Oryctolagus cuniculus AKR1B10 – Aldo-keto reductase family 1 member B10 [G1TV43]

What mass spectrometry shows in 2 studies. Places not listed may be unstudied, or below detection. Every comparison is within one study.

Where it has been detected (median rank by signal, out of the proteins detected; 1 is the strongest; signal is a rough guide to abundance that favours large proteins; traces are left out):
* liver  #200 of 1100 (1 study)
* liver (Oryctolagus cuniculus with Rabbit haemorrhagic disease virus)  #430 of 1200 (1 study)
* heart left ventricle  #1600 of 4300 (1 study)